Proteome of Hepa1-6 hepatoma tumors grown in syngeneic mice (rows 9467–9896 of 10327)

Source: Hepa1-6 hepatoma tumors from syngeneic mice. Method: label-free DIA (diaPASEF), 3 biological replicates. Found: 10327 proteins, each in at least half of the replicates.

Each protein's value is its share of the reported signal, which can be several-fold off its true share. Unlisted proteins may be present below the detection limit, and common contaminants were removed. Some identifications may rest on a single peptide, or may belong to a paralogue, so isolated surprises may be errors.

Slc35f5 (Solute carrier family 35 member F5): 1.2 ppm, seen in 2 of 3; Q99KU6 (Bombesin receptor-activated protein C6orf89 homolog): 1.2 ppm; Mga (MAX gene-associated protein): 1.2 ppm; Repin1 (DNA-binding protein REPIN1): 1.2 ppm; Nlrp4e (NACHT, LRR and PYD domains-containing protein 4E): 1.2 ppm; Ebf1 (Transcription factor COE1): 1.2 ppm; Ska1 (SKA complex subunit 1): 1.2 ppm; Cep162 (Centrosomal protein of 162 kDa): 1.2 ppm; Fignl1 (Fidgetin-like protein 1): 1.2 ppm; Evc2 (Limbin): 1.2 ppm, seen in 2 of 3; Pcsk5 (Proprotein convertase subtilisin/kexin type 5): 1.2 ppm, seen in 2 of 3.
Hmgn2 (Non-histone chromosomal protein HMG-17): 1.2 ppm, seen in 2 of 3; Dtl (Denticleless protein homolog): 1.2 ppm; Phc1 (Polyhomeotic-like protein 1): 1.2 ppm; Nacc2 (Nucleus accumbens-associated protein 2): 1.2 ppm; Tnfrsf14 (Tumor necrosis factor receptor superfamily member 14): 1.2 ppm; Taf1b (TATA box-binding protein-associated factor RNA polymerase I subunit B): 1.2 ppm; Zfyve21 (Zinc finger FYVE domain-containing protein 21): 1.2 ppm; Tspyl1 (Testis-specific Y-encoded-like protein 1): 1.2 ppm; Tm2d1 (TM2 domain-containing protein 1): 1.2 ppm; Socs6 (Suppressor of cytokine signaling 6): 1.2 ppm; S1pr3 (Sphingosine 1-phosphate receptor 3): 1.2 ppm.
Rad54l2 (Helicase ARIP4): 1.2 ppm; Ccdc92 (Coiled-coil domain-containing protein 92): 1.2 ppm; Tgfbr3 (Transforming growth factor beta receptor type 3): 1.2 ppm, seen in 2 of 3; Asnsd1 (Asparagine synthetase domain-containing protein 1): 1.2 ppm; Maml1 (Mastermind-like protein 1): 1.2 ppm; Cep57 (Centrosomal protein of 57 kDa): 1.2 ppm; Wrap73 (WD repeat-containing protein WRAP73): 1.2 ppm; Ccndbp1 (Cyclin-D1-binding protein 1): 1.2 ppm, seen in 2 of 3; Matk (Megakaryocyte-associated tyrosine-protein kinase): 1.2 ppm; Cenpo (Centromere protein O): 1.2 ppm; Hmga1 (High mobility group protein HMG-I/HMG-Y): 1.2 ppm.
Ppm1d (Protein phosphatase 1D): 1.2 ppm; Cpne7 (Copine-7): 1.2 ppm; Acvr2a (Activin receptor type-2A): 1.2 ppm, seen in 2 of 3; Nlrp4c (NACHT, LRR and PYD domains-containing protein 4C): 1.2 ppm; Rpain (RPA-interacting protein): 1.2 ppm; Zfp120 (Zinc finger protein 120): 1.2 ppm; Sned1 (Sushi, nidogen and EGF-like domain-containing protein 1): 1.2 ppm; Pcdhga4 (Protocadherin gamma-A4): 1.2 ppm; Tnfrsf1b (Tumor necrosis factor receptor superfamily member 1B): 1.2 ppm; Robo2 (Roundabout homolog 2): 1.2 ppm; Ppp1r14c (Protein phosphatase 1 regulatory subunit 14C): 1.2 ppm.
Ankrd11 (Ankyrin repeat domain-containing protein 11): 1.2 ppm; Mtrf1 (Peptide chain release factor 1, mitochondrial): 1.2 ppm; Mxra8 (Matrix remodeling-associated protein 8): 1.2 ppm; Ca5b (Carbonic anhydrase 5B, mitochondrial): 1.2 ppm; Apobec2 (C->U-editing enzyme APOBEC-2): 1.2 ppm; Klhl2 (Kelch-like protein 2): 1.2 ppm, seen in 2 of 3; Asb13 (Ankyrin repeat and SOCS box protein 13): 1.2 ppm; Atg10 (Ubiquitin-like-conjugating enzyme ATG10): 1.2 ppm; Znf664 (Zinc finger protein 664): 1.2 ppm; Tm7sf2 (Delta(14)-sterol reductase TM7SF2): 1.2 ppm; Scoc (Short coiled-coil protein): 1.2 ppm.
Znf394 (Zinc finger protein 394): 1.2 ppm; Wdr19 (WD repeat-containing protein 19): 1.2 ppm; Cpt1c (Palmitoyl thioesterase CPT1C): 1.2 ppm; Zdhhc18 (Palmitoyltransferase ZDHHC18): 1.2 ppm; Peli1 (E3 ubiquitin-protein ligase pellino homolog 1): 1.2 ppm; Rapgef3 (Rap guanine nucleotide exchange factor 3): 1.2 ppm; Znf513 (Zinc finger protein 513): 1.2 ppm; Prelid3b (PRELI domain containing protein 3B): 1.2 ppm; Il12rb1 (Interleukin-12 receptor subunit beta-1): 1.2 ppm; Ms4a3 (Membrane-spanning 4-domains subfamily A member 3): 1.2 ppm, seen in 2 of 3; B3galt4 (Beta-1,3-galactosyltransferase 4): 1.2 ppm.
Rilpl2 (RILP-like protein 2): 1.1 ppm; Rasl12 (Ras-like protein family member 12): 1.1 ppm, seen in 2 of 3; Phf11a (PHD finger protein 11A): 1.1 ppm; Zbtb41 (Zinc finger and BTB domain-containing protein 41): 1.1 ppm; Trpm4 (Transient receptor potential cation channel subfamily M member 4): 1.1 ppm; Siva1 (Apoptosis regulatory protein Siva): 1.1 ppm, seen in 2 of 3; Robo4 (Roundabout homolog 4): 1.1 ppm; Kdm8 (Bifunctional peptidase and arginyl-hydroxylase JMJD5): 1.1 ppm; Cct6b (T-complex protein 1 subunit zeta-2): 1.1 ppm; Sfrp1 (Secreted frizzled-related protein 1): 1.1 ppm, seen in 2 of 3; Dmac1 (Distal membrane-arm assembly complex protein 1): 1.1 ppm.
Cd80 (T-lymphocyte activation antigen CD80): 1.1 ppm; Swt1 (Transcriptional protein SWT1): 1.1 ppm; Ptx3 (Pentraxin-related protein PTX3): 1.1 ppm; Epsti1 (Epithelial-stromal interaction protein 1): 1.1 ppm, seen in 2 of 3; Cachd1 (VWFA and cache domain-containing protein 1): 1.1 ppm; Pwwp2a (PWWP domain-containing protein 2A): 1.1 ppm; Cd101 (Immunoglobulin superfamily member 2): 1.1 ppm, seen in 2 of 3; Cpeb2 (Cytoplasmic polyadenylation element-binding protein 2): 1.1 ppm; Mtfmt (Methionyl-tRNA formyltransferase, mitochondrial): 1.1 ppm; Nfkbil1 (NF-kappa-B inhibitor-like protein 1): 1.1 ppm; Lysmd1 (LysM and putative peptidoglycan-binding domain-containing protein 1): 1.1 ppm.
Otud1 (OTU domain-containing protein 1): 1.1 ppm; Hide1 (Protein HIDE1): 1.1 ppm; Coprs (Coordinator of PRMT5 and differentiation stimulator): 1.1 ppm; Clstn1 (Calsyntenin-1): 1.1 ppm; Epha3 (Ephrin type-A receptor 3): 1.1 ppm; Pax5 (Paired box protein Pax-5): 1.1 ppm; Eif5a2 (Eukaryotic translation initiation factor 5A-2): 1.1 ppm; Csf2rb (Cytokine receptor common subunit beta): 1.1 ppm; Pnma5 (Paraneoplastic antigen-like protein 5): 1.1 ppm; Rhobtb3 (Rho-related BTB domain-containing protein 3): 1.1 ppm; Traf3ip3 (TRAF3-interacting JNK-activating modulator): 1.1 ppm.
Fgd1 (FYVE, RhoGEF and PH domain-containing protein 1): 1.1 ppm; Ces1f (Carboxylesterase 1F): 1.1 ppm; Rest (RE1-silencing transcription factor): 1.1 ppm; Mapk11 (Mitogen-activated protein kinase 11): 1.1 ppm; Icoslg (ICOS ligand): 1.1 ppm; Vash1 (Tubulinyl-Tyr carboxypeptidase 1): 1.1 ppm; Oas2 (2'-5'-oligoadenylate synthase 2): 1.1 ppm; Ticrr (Treslin): 1.1 ppm; Adamdec1 (ADAM DEC1): 1.1 ppm; Bbs5 (BBSome complex member BBS5): 1.1 ppm, seen in 2 of 3; Atp13a4 (Probable cation-transporting ATPase 13A4): 1.1 ppm.
Il17rd (Interleukin-17 receptor D): 1.1 ppm, seen in 2 of 3; Cyp2d26 (Cytochrome P450 2D26): 1.1 ppm; Rundc1 (RUN domain-containing protein 1): 1.1 ppm; Zup1 (Zinc finger-containing ubiquitin peptidase 1): 1.1 ppm; Radx (RPA-related protein RADX): 1.1 ppm; Dlc1 (Rho GTPase-activating protein 7): 1.1 ppm, seen in 2 of 3; Lmod1 (Leiomodin-1): 1.1 ppm; Adam19 (Disintegrin and metalloproteinase domain-containing protein 19): 1.1 ppm; Itgae (Integrin alpha-E): 1.1 ppm; Skil (Ski-like protein): 1.1 ppm; Slc5a3 (Sodium/myo-inositol cotransporter): 1.1 ppm.
Neu3 (Sialidase-3): 1.1 ppm; N4bp2l2 (NEDD4-binding protein 2-like 2): 1.1 ppm; Tmem184b (Transmembrane protein 184B): 1.1 ppm, seen in 2 of 3; Tbkbp1 (TANK-binding kinase 1-binding protein 1): 1.1 ppm, seen in 2 of 3; Slco2b1 (Solute carrier organic anion transporter family member 2B1): 1.1 ppm, seen in 2 of 3; Slc7a8 (Large neutral amino acids transporter small subunit 2): 1.1 ppm; P04940 (Ig kappa chain V-VI region NQ2-17.4.1): 1.1 ppm; Angptl4 (Angiopoietin-related protein 4): 1.1 ppm; Dtwd1 (tRNA-uridine aminocarboxypropyltransferase 1): 1.1 ppm; Gpank1 (G patch domain and ankyrin repeat-containing protein 1): 1.1 ppm; Irf7 (Interferon regulatory factor 7): 1.1 ppm.
Msantd4 (Myb/SANT-like DNA-binding domain-containing protein 4): 1.1 ppm; Trim35 (E3 ubiquitin-protein ligase TRIM35): 1.1 ppm; Aldh3b3 (Aldehyde dehydrogenase family 3 member B3): 1.1 ppm; Mpdz (Multiple PDZ domain protein): 1.1 ppm; Habp4 (Intracellular hyaluronan-binding protein 4): 1.1 ppm; Slc35e2a (Solute carrier family 35 member E2A): 1.1 ppm; Dtnb (Dystrobrevin beta): 1.1 ppm; Znf628 (Zinc finger protein 628): 1.1 ppm; Slco4a1 (Solute carrier organic anion transporter family member 4A1): 1.1 ppm, seen in 2 of 3; Klf10 (Krueppel-like factor 10): 1.1 ppm; Sgcb (Beta-sarcoglycan): 1.1 ppm, seen in 2 of 3.
Sass6 (Spindle assembly abnormal protein 6 homolog): 1.1 ppm; Swsap1 (ATPase SWSAP1): 1.1 ppm; Crb3 (Protein crumbs homolog 3): 1.1 ppm; Lrrc75a (Leucine-rich repeat-containing protein 75A): 1 ppm; Tmod2 (Tropomodulin-2): 1 ppm, seen in 2 of 3; Mterf1b/Mterf1a (Transcription termination factor 1b, mitochondrial): 1 ppm; Grap (GRB2-related adapter protein): 1 ppm; Gnb5 (Guanine nucleotide-binding protein subunit beta-5): 1 ppm; Slx4 (Structure-specific endonuclease subunit SLX4): 1 ppm; Dusp7 (Dual specificity protein phosphatase 7): 1 ppm; Sdk1 (Protein sidekick-1): 1 ppm, seen in 2 of 3.
Jsrp1 (Junctional sarcoplasmic reticulum protein 1): 1 ppm, seen in 2 of 3; Ids (Iduronate 2-sulfatase): 1 ppm; Coa6 (Cytochrome c oxidase assembly factor 6 homolog): 1 ppm; Lcmt2 (tRNA wybutosine-synthesizing protein 4): 1 ppm; Cd302 (CD302 antigen): 1 ppm; Nrg1 (Pro-neuregulin-1, membrane-bound isoform): 1 ppm; Znf235 (Zinc finger protein 235): 1 ppm; Zfpm1 (Zinc finger protein ZFPM1): 1 ppm; Dnaaf2 (Protein kintoun): 1 ppm; Sox5 (Transcription factor SOX-5): 1 ppm; Pdcd1 (Programmed cell death protein 1): 1 ppm.
Cdca2 (Cell division cycle-associated protein 2): 1 ppm; Card10 (Caspase recruitment domain-containing protein 10): 1 ppm; Q9CWB7 (Glutaredoxin-like protein C5orf63 homolog): 1 ppm; Traf5 (TNF receptor-associated factor 5): 1 ppm; Xirp2 (Xin actin-binding repeat-containing protein 2): 1 ppm; Cd55 (Complement decay-accelerating factor, GPI-anchored): 1 ppm; Tbc1d31 (TBC1 domain family member 31): 1 ppm; Rtel1 (Regulator of telomere elongation helicase 1): 1 ppm; E4f1 (Transcription factor E4F1): 1 ppm; Foxs1 (Forkhead box protein S1): 1 ppm; Cchcr1 (Coiled-coil alpha-helical rod protein 1): 1 ppm.
Pkig (cAMP-dependent protein kinase inhibitor gamma): 1 ppm, seen in 2 of 3; Prickle3 (Prickle planar cell polarity protein 3): 1 ppm, seen in 2 of 3; Jarid2 (Protein Jumonji): 1 ppm; Trem2 (Triggering receptor expressed on myeloid cells 2): 1 ppm; Osbpl10 (Oxysterol-binding protein-related protein 10): 1 ppm; Mmd (Monocyte to macrophage differentiation factor): 1 ppm; Srd5a1 (3-oxo-5-alpha-steroid 4-dehydrogenase 1): 1 ppm; Dtna (Dystrobrevin alpha): 1 ppm; Tmem164 (Transmembrane protein 164): 1 ppm; Mus81 (Structure-specific endonuclease subunit MUS81): 1 ppm; Pitpnm2 (Membrane-associated phosphatidylinositol transfer protein 2): 1 ppm.
Zfp3 (Zinc finger protein 3): 1 ppm; Cep72 (Centrosomal protein of 72 kDa): 1 ppm; Shisa5 (Protein shisa-5): 1 ppm; Slc39a4 (Zinc transporter ZIP4): 1 ppm; Siglec12 (Sialic acid-binding Ig-like lectin 12): 1 ppm; Ajuba (LIM domain-containing protein ajuba): 1 ppm; Tnn (Tenascin-N): 1 ppm; Alpl (Alkaline phosphatase, tissue-nonspecific isozyme): 1 ppm; Gng7 (Guanine nucleotide-binding protein G(I)/G(S)/G(O) subunit gamma-7): 1 ppm; Wnk4 (Serine/threonine-protein kinase WNK4): 1 ppm; Cenpt (Centromere protein T): 1 ppm.
Col7a1 (Collagen alpha-1(VII) chain): 1 ppm; Inpp5j (Phosphatidylinositol 4,5-bisphosphate 5-phosphatase A): 1 ppm; Gen1 (Flap endonuclease GEN homolog 1): 1 ppm; Gpt (Alanine aminotransferase 1): 1 ppm; Dapk2 (Death-associated protein kinase 2): 1 ppm; Stil (SCL-interrupting locus protein homolog): 1 ppm; Abcb4 (Phosphatidylcholine translocator ABCB4): 1 ppm, seen in 2 of 3; Trim66 (Tripartite motif-containing protein 66): 1 ppm; Cd4 (T-cell surface glycoprotein CD4): 1 ppm; Anks3 (Ankyrin repeat and SAM domain-containing protein 3): 1 ppm; Clca2 (Calcium-activated chloride channel regulator 2): 1 ppm.
Prdm5 (PR domain zinc finger protein 5): 0.99 ppm, seen in 2 of 3; Slc22a15 (Solute carrier family 22 member 15): 0.99 ppm; P2ry13 (P2Y purinoceptor 13): 0.99 ppm; Slc2a13 (Proton myo-inositol cotransporter): 0.99 ppm; Chd9 (Chromodomain-helicase-DNA-binding protein 9): 0.99 ppm; Gpatch2l (G patch domain-containing protein 2-like): 0.99 ppm, seen in 2 of 3; Enpp3 (Ectonucleotide pyrophosphatase/phosphodiesterase family member 3): 0.99 ppm; Pram1 (PML-RARA-regulated adapter molecule 1): 0.99 ppm; Nrxn2 (Neurexin-2): 0.99 ppm, seen in 2 of 3; Adcy3 (Adenylate cyclase type 3): 0.99 ppm; Nek1 (Serine/threonine-protein kinase Nek1): 0.99 ppm.
Hmcn2 (Hemicentin-2): 0.99 ppm; Sema6b (Semaphorin-6B): 0.99 ppm; Il23a (Interleukin-23 subunit alpha): 0.98 ppm; Gata6 (Transcription factor GATA-6): 0.98 ppm; Zzz3 (ZZ-type zinc finger-containing protein 3): 0.98 ppm; Itgb1bp1 (Integrin beta-1-binding protein 1): 0.98 ppm; Cd99l2 (CD99 antigen-like protein 2): 0.98 ppm; Asb1 (Ankyrin repeat and SOCS box protein 1): 0.98 ppm; Ednra (Endothelin-1 receptor): 0.98 ppm; Acot4 (Peroxisomal succinyl-coenzyme A thioesterase): 0.98 ppm; Helq (Helicase POLQ-like): 0.98 ppm.
Stoml1 (Stomatin-like protein 1): 0.98 ppm; St7l (Suppressor of tumorigenicity 7 protein-like): 0.98 ppm; Dzip3 (E3 ubiquitin-protein ligase DZIP3): 0.97 ppm; Arhgap19 (Rho GTPase-activating protein 19): 0.97 ppm; Pck1 (Phosphoenolpyruvate carboxykinase, cytosolic [GTP]): 0.97 ppm; Hook1 (Protein Hook homolog 1): 0.97 ppm; Klhl15 (Kelch-like protein 15): 0.97 ppm; Lect2 (Leukocyte cell-derived chemotaxin-2): 0.97 ppm; Cracr2b (EF-hand calcium-binding domain-containing protein 4A): 0.97 ppm; Tmem175 (Endosomal/lysosomal proton channel TMEM175): 0.97 ppm; Asxl1 (Polycomb group protein ASXL1): 0.97 ppm.
Sema6a (Semaphorin-6A): 0.97 ppm; Lrrc17 (Leucine-rich repeat-containing protein 17): 0.96 ppm, seen in 2 of 3; Cgas (Cyclic GMP-AMP synthase): 0.96 ppm; Dhrs7c (Dehydrogenase/reductase SDR family member 7C): 0.96 ppm, seen in 2 of 3; Nbea (Neurobeachin): 0.96 ppm; Ptp4a3 (Protein tyrosine phosphatase type IVA 3): 0.96 ppm; Zcrb1 (Zinc finger CCHC-type and RNA-binding motif-containing protein 1): 0.96 ppm; Nlrc5 (Protein NLRC5): 0.96 ppm; Spn (Leukosialin): 0.96 ppm; Asb11 (Ankyrin repeat and SOCS box protein 11): 0.96 ppm, seen in 2 of 3; Tnrc6c (Trinucleotide repeat-containing gene 6C protein): 0.95 ppm.
Ube2e2 (Ubiquitin-conjugating enzyme E2 E2): 0.95 ppm; Mapkapk5 (MAP kinase-activated protein kinase 5): 0.95 ppm; Znf524 (Zinc finger protein 524): 0.95 ppm, seen in 2 of 3; Myom3 (Myomesin-3): 0.95 ppm, seen in 2 of 3; Hps4 (BLOC-3 complex member HPS4): 0.95 ppm; Ensa (Alpha-endosulfine): 0.95 ppm; Lynx1 (Ly-6/neurotoxin-like protein 1): 0.95 ppm; Nhsl2 (NHS-like protein 2): 0.95 ppm; Raet1e (Retinoic acid early-inducible protein 1-epsilon): 0.95 ppm, seen in 2 of 3; Notch4 (Neurogenic locus notch homolog protein 4): 0.95 ppm; Cep135 (Centrosomal protein of 135 kDa): 0.95 ppm.
Tasor2 (Protein TASOR 2): 0.94 ppm; Il6ra (Interleukin-6 receptor subunit alpha): 0.94 ppm, seen in 2 of 3; Acot6 (Acyl-coenzyme A thioesterase 6): 0.94 ppm, seen in 2 of 3; Cntnap1 (Contactin-associated protein 1): 0.94 ppm, seen in 2 of 3; Cplx2 (Complexin-2): 0.94 ppm; Nudt6 (Nucleoside diphosphate-linked moiety X motif 6): 0.94 ppm, seen in 2 of 3; Ift172 (Intraflagellar transport protein 172 homolog): 0.93 ppm; Atg16l2 (Protein Atg16l2): 0.93 ppm; Il1r1 (Interleukin-1 receptor type 1): 0.93 ppm; Tnfrsf22 (Tumor necrosis factor receptor superfamily member 22): 0.93 ppm; Ppp3cc (Serine/threonine-protein phosphatase 2B catalytic subunit gamma isoform): 0.93 ppm.
Slc25a43 (Solute carrier family 25 member 43): 0.93 ppm, seen in 2 of 3; Slc45a4 (Solute carrier family 45 member 4): 0.93 ppm; Spag5 (Sperm-associated antigen 5): 0.92 ppm; Hsd11b2 (11-beta-hydroxysteroid dehydrogenase type 2): 0.92 ppm, seen in 2 of 3; Smim1 (Small integral membrane protein 1): 0.92 ppm; Tlr12 (Toll-like receptor 12): 0.92 ppm; Ighv1-61 (Ig heavy chain V region 3): 0.92 ppm; Kdelr1 (ER lumen protein-retaining receptor 1): 0.92 ppm; Xirp1 (Xin actin-binding repeat-containing protein 1): 0.92 ppm, seen in 2 of 3; Tgfb2 (Transforming growth factor beta-2 proprotein): 0.91 ppm; Znf728 (Zinc finger protein 728): 0.91 ppm.
Sema3e (Semaphorin-3E): 0.91 ppm, seen in 2 of 3; Q8K2W9 (Uncharacterized protein C14orf93 homolog): 0.91 ppm; Fv1 (Friend virus susceptibility protein 1): 0.91 ppm; Shroom2 (Protein Shroom2): 0.91 ppm; Gimap8 (GTPase IMAP family member 8): 0.91 ppm; Tmod4 (Tropomodulin-4): 0.91 ppm, seen in 2 of 3; Vopp1 (WW domain binding protein VOPP1): 0.91 ppm; Txndc16 (Thioredoxin domain-containing protein 16): 0.91 ppm; Gdf2 (Growth/differentiation factor 2): 0.9 ppm; Poc5 (Centrosomal protein POC5): 0.9 ppm; Hspb2 (Heat shock protein beta-2): 0.9 ppm, seen in 2 of 3.
Dchs1 (Protocadherin-16): 0.9 ppm; Il13ra1 (Interleukin-13 receptor subunit alpha-1): 0.9 ppm; Znf654 (Zinc finger protein 654): 0.9 ppm; Def8 (Differentially expressed in FDCP 8): 0.9 ppm; Tmem79 (Transmembrane protein 79): 0.89 ppm, seen in 2 of 3; Glt1d1 (Glycosyltransferase 1 domain-containing protein 1): 0.89 ppm; Sbk2 (Serine/threonine-protein kinase SBK2): 0.89 ppm, seen in 2 of 3; Cttnbp2 (Cortactin-binding protein 2): 0.89 ppm, seen in 2 of 3; Usp1 (Ubiquitin carboxyl-terminal hydrolase 1): 0.89 ppm; Tlr6 (Toll-like receptor 6): 0.89 ppm; Mcpt8 (Mast cell protease 8): 0.89 ppm, seen in 2 of 3.
Rnf10 (E3 ubiquitin-protein ligase RNF10): 0.89 ppm; Dtx4 (E3 ubiquitin-protein ligase DTX4): 0.89 ppm; Heph (Hephaestin): 0.89 ppm; Smo (Protein smoothened): 0.88 ppm; Cenpm (Centromere protein M): 0.88 ppm; Coa5 (Cytochrome c oxidase assembly factor 5): 0.88 ppm; Steap2 (Metalloreductase STEAP2): 0.88 ppm; Tmem127 (Transmembrane protein 127): 0.88 ppm; Znhit1 (Zinc finger HIT domain-containing protein 1): 0.88 ppm; Papln (Papilin): 0.88 ppm; Slamf9 (SLAM family member 9): 0.88 ppm, seen in 2 of 3.
Ercc6 (DNA excision repair protein ERCC-6): 0.88 ppm; Dcaf17 (DDB1- and CUL4-associated factor 17): 0.88 ppm; Tspan7 (Tetraspanin-7): 0.88 ppm; Fnip2 (Folliculin-interacting protein 2): 0.87 ppm; Mlx (Max-like protein X): 0.87 ppm; Rnf169 (E3 ubiquitin-protein ligase RNF169): 0.87 ppm; Klhl6 (Kelch-like protein 6): 0.87 ppm; Chfr (E3 ubiquitin-protein ligase CHFR): 0.87 ppm; Tbx2 (T-box transcription factor TBX2): 0.86 ppm; Calhm2 (Calcium homeostasis modulator protein 2): 0.86 ppm; Mr1 (Major histocompatibility complex class I-related protein 1): 0.86 ppm.
Kif1a (Kinesin-like protein KIF1A): 0.86 ppm; Sat2 (Thialysine N-epsilon-acetyltransferase): 0.86 ppm, seen in 2 of 3; Dgkd (Diacylglycerol kinase delta): 0.86 ppm; Amotl1 (Angiomotin-like protein 1): 0.86 ppm; Bub1 (Mitotic checkpoint serine/threonine-protein kinase BUB1): 0.85 ppm; Grk3 (G protein-coupled receptor kinase 3): 0.85 ppm; Nr4a1 (Nuclear receptor subfamily 4 group A member 1): 0.85 ppm; Kmt2e (Inactive histone-lysine N-methyltransferase 2E): 0.85 ppm; Etv5 (ETS translocation variant 5): 0.85 ppm; Cst7 (Cystatin-F): 0.85 ppm; Prdm15 (PR domain zinc finger protein 15): 0.85 ppm.
Cilp (Cartilage intermediate layer protein 1): 0.85 ppm, seen in 2 of 3; Nrap (Nebulin-related-anchoring protein): 0.85 ppm, seen in 2 of 3; Shq1 (Protein SHQ1 homolog): 0.85 ppm; Znf316 (Zinc finger protein 316): 0.85 ppm; Usp11 (Ubiquitin carboxyl-terminal hydrolase 11): 0.85 ppm; Ift80 (Intraflagellar transport protein 80 homolog): 0.85 ppm; Katnbl1 (KATNB1-like protein 1): 0.84 ppm; Atxn7 (Ataxin-7): 0.84 ppm; P01665 (Ig kappa chain V-III region PC 7043): 0.84 ppm; Dync2h1 (Cytoplasmic dynein 2 heavy chain 1): 0.84 ppm; Epha5 (Ephrin type-A receptor 5): 0.84 ppm.
Vps9d1 (VPS9 domain-containing protein 1): 0.84 ppm; Slx4ip (Protein SLX4IP): 0.84 ppm; Slc2a4 (Solute carrier family 2, facilitated glucose transporter member 4): 0.84 ppm, seen in 2 of 3; Cenpw (Centromere protein W): 0.84 ppm; PcgF3 (Polycomb group RING finger protein 3): 0.83 ppm; Mybl2 (Myb-related protein B): 0.83 ppm; Mboat2 (Membrane-bound glycerophospholipid O-acyltransferase 2): 0.83 ppm; Tmem47 (Transmembrane protein 47): 0.83 ppm, seen in 2 of 3; Mark4 (MAP/microtubule affinity-regulating kinase 4): 0.83 ppm; Lrrc1 (Leucine-rich repeat-containing protein 1): 0.83 ppm, seen in 2 of 3; Prf1 (Perforin-1): 0.83 ppm.
Hivep1 (Zinc finger protein 40): 0.83 ppm; Ecscr (Endothelial cell-specific chemotaxis regulator): 0.82 ppm; Kctd6 (BTB/POZ domain-containing protein KCTD6): 0.82 ppm; Cdc42se2 (CDC42 small effector protein 2): 0.82 ppm, seen in 2 of 3; Znf526 (Zinc finger protein 526): 0.82 ppm; Znf691 (Zinc finger protein 691): 0.82 ppm; Pja1 (E3 ubiquitin-protein ligase Praja-1): 0.82 ppm; Tamalin (General receptor for phosphoinositides 1-associated scaffold protein): 0.82 ppm; Zfp30 (Zinc finger protein 30): 0.82 ppm, seen in 2 of 3; Ttbk2 (Tau-tubulin kinase 2): 0.81 ppm; Deaf1 (Deformed epidermal autoregulatory factor 1 homolog): 0.81 ppm.
Dixdc1 (Dixin): 0.81 ppm, seen in 2 of 3; Milr1 (Allergin-1): 0.81 ppm; Gas2 (Growth arrest-specific protein 2): 0.81 ppm; Slfn2 (Schlafen family member 2): 0.81 ppm; Slc39a8 (Metal cation symporter ZIP8): 0.81 ppm; Zfp58 (Zinc finger protein 58): 0.8 ppm, seen in 2 of 3; St3gal5 (Lactosylceramide alpha-2,3-sialyltransferase): 0.8 ppm, seen in 2 of 3; Pim1 (Serine/threonine-protein kinase pim-1): 0.8 ppm; Polh (DNA polymerase eta): 0.8 ppm; Dnajc28 (DnaJ homolog subfamily C member 28): 0.8 ppm, seen in 2 of 3; Chst15 (Carbohydrate sulfotransferase 15): 0.79 ppm.
Clcn6 (H(+)/Cl(-) exchange transporter 6): 0.79 ppm; Odf2 (Outer dense fiber protein 2): 0.79 ppm; Mob3c (MOB kinase activator 3C): 0.79 ppm; Tnfsf12 (Tumor necrosis factor ligand superfamily member 12): 0.79 ppm; Map3k15 (Mitogen-activated protein kinase kinase kinase 15): 0.79 ppm, seen in 2 of 3; Pdss1 (All trans-polyprenyl-diphosphate synthase PDSS1): 0.78 ppm; Donson (Protein downstream neighbor of Son): 0.78 ppm; Kank4 (KN motif and ankyrin repeat domain-containing protein 4): 0.78 ppm; Cnksr3 (Connector enhancer of kinase suppressor of ras 3): 0.78 ppm; Eif4ebp2 (Eukaryotic translation initiation factor 4E-binding protein 2): 0.78 ppm; Nrif1 (Neurotrophin receptor-interacting factor 1): 0.78 ppm.
Gnai1 (Guanine nucleotide-binding protein G(i) subunit alpha-1): 0.78 ppm; Fpr1 (fMet-Leu-Phe receptor): 0.78 ppm, seen in 2 of 3; Cntnap2 (Contactin-associated protein-like 2): 0.77 ppm, seen in 2 of 3; Galnt16 (Polypeptide N-acetylgalactosaminyltransferase 16): 0.77 ppm; Fcmr (Immunoglobulin mu Fc receptor): 0.77 ppm; Hbp1 (HMG box-containing protein 1): 0.77 ppm; Eva1c (Protein eva-1 homolog C): 0.77 ppm; Gtdc1 (tRNA-queuosine alpha-mannosyltransferase): 0.77 ppm; Ror2 (Tyrosine-protein kinase transmembrane receptor ROR2): 0.76 ppm; Mctp2 (Multiple C2 and transmembrane domain-containing protein 2): 0.76 ppm; Ift52 (Intraflagellar transport protein 52 homolog): 0.76 ppm.
Zranb3 (DNA annealing helicase and endonuclease ZRANB3): 0.76 ppm; Mrpl52 (Large ribosomal subunit protein mL52): 0.76 ppm; Znf710 (Zinc finger protein 710): 0.76 ppm; Gapt (Protein GAPT): 0.76 ppm, seen in 2 of 3; Myoz3 (Myozenin-3): 0.76 ppm, seen in 2 of 3; A4galt (Lactosylceramide 4-alpha-galactosyltransferase): 0.76 ppm, seen in 2 of 3; Stk40 (Serine/threonine-protein kinase 40): 0.76 ppm; Zc2hc1a (Zinc finger C2HC domain-containing protein 1A): 0.75 ppm; Spns2 (Sphingosine-1-phosphate transporter SPNS2): 0.75 ppm; Megf6 (Multiple epidermal growth factor-like domains protein 6): 0.75 ppm, seen in 2 of 3; Capn6 (Calpain-6): 0.75 ppm.
Apba1 (Amyloid-beta A4 precursor protein-binding family A member 1): 0.75 ppm, seen in 2 of 3; A2m (Alpha-2-macroglobulin-P): 0.75 ppm; Bora (Protein aurora borealis): 0.74 ppm; Fbxw5 (F-box/WD repeat-containing protein 5): 0.74 ppm; Fbxl12 (F-box/LRR-repeat protein 12): 0.74 ppm; Ppm1m (Protein phosphatase 1M): 0.74 ppm, seen in 2 of 3; Ptpn22 (Tyrosine-protein phosphatase non-receptor type 22): 0.74 ppm; Adam2 (Disintegrin and metalloproteinase domain-containing protein 2): 0.73 ppm, seen in 2 of 3; Cadm3 (Cell adhesion molecule 3): 0.73 ppm; Ell3 (RNA polymerase II elongation factor ELL3): 0.73 ppm; Tepsin (AP-4 complex accessory subunit Tepsin): 0.73 ppm.
Hipk1 (Homeodomain-interacting protein kinase 1): 0.73 ppm.